Title: Interaction partners of FLAG-tagged KAT8 purified from human THP1 leukemia cells

KAT8, also called MOF or MYST1, is a MYST-family histone acetyltransferase that works in two separate complexes, NSL and MSL. It has usually been regarded chiefly as an H4K16 acetyltransferase, but this study finds that its activity depends on the complex: within NSL it acetylates H4K5 and H4K8, while within MSL it deposits most H4K16 acetylation. THP1 acute monocytic leukemia cells expressing FLAG-tagged KAT8 were subjected to anti-FLAG immunoprecipitation. Untagged parental cells treated the same way serve as the background control, and proteins were quantified by TMTpro labelling.

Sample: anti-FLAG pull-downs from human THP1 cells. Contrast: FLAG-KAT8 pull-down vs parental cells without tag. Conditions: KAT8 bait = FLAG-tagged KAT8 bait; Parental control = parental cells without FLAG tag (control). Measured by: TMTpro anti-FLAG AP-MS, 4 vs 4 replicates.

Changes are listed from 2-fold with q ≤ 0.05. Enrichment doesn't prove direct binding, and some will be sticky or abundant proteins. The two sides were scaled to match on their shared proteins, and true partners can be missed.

Of 425 proteins tested, 16 were enriched.

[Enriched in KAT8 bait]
PHF20L1 (PHD finger protein 20-like protein 1): 40000×, 4/4 agree; WDR5 (WD repeat-containing protein 5): 86×, 4/4 agree; MCRS1 (Microspherule protein 1): 52×, 4/4 agree; MSL1 (Male-specific lethal 1 homolog): 49×, 4/4 agree; KAT8 (Histone acetyltransferase KAT8): 46×, 4/4 agree; MSL3 (MSL complex subunit 3): 38×, 4/4 agree; KANSL1 (KAT8 regulatory NSL complex subunit 1): 31×, 4/4 agree; PHF20 (PHD finger protein 20): 16×, 4/4 agree; KANSL3 (KAT8 regulatory NSL complex subunit 3): 14×, 4/4 agree; MSL2 (E3 ubiquitin-protein ligase MSL2): 12×, 4/4 agree; HCFC1 (Host cell factor 1): 5.1×, 4/4 agree; KANSL2 (KAT8 regulatory NSL complex subunit 2): 3.9×, 4/4 agree; MNDA (Myeloid cell nuclear differentiation antigen): 2.8×, 4/4 agree; SAMHD1 (Deoxynucleoside triphosphate triphosphohydrolase SAMHD1): 2.6×, 4/4 agree; BASP1 (Brain acid soluble protein 1): 2.2×, 4/4 agree; HUWE1 (E3 ubiquitin-protein ligase HUWE1): 2.1×, 4/4 agree.

As expected for a protein shared by both complexes, KAT8 co-purifies with MSL1, MSL2 and MSL3 as well as NSL subunits (KANSL1, KANSL2, KANSL3, MCRS1, WDR5, PHF20, PHF20L1). HCFC1 is also enriched. The enormous fold for PHF20L1 reflects near-zero signal in the untagged control and should not be read as a precise ratio.